**APZ42_011144 Trifunctional enzyme subunit alpha in Daphnia magna**

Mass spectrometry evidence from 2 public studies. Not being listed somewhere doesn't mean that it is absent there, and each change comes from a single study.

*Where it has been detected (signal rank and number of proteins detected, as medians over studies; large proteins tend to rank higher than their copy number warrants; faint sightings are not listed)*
- whole organism; #180 of 2300 (1 study)
- gut; #360 of 5000 (1 study)
- whole body; #480 of 4400 (1 study)